**Danio rerio eif4ea Eukaryotic translation initiation factor 4E-1A**

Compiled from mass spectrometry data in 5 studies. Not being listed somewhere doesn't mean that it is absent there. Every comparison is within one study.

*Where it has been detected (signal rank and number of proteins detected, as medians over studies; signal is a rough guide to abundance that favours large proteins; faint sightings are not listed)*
• embryo; no. 1900 of 7700 (1 study)
• liver; no. 2800 of 5200 (1 study)
• larval trunk; no. 3100 of 5700 (1 study)
• PAC2 cells; no. 3600 of 6400 (1 study)
• larva; no. 3700 of 6000 (1 study)